== Staphylococcus aureus Formamidopyrimidine-DNA glycosylase (mutM) ==

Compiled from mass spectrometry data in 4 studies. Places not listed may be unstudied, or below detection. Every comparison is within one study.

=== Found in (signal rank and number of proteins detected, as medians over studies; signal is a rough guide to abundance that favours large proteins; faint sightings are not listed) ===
cultured cells  no. 1300 of 1900 (3 studies, 730 to 1300)

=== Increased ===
Staphylococcus aureus USA300 Lac (JE2) cells | 6 µM L15 (5 h) vs DMSO | 2.5x (n=4)
Staphylococcus aureus USA300 JE2 cultures in BHI broth | cefazolin (16 µg/mL) vs untreated | 1.8x (n=3)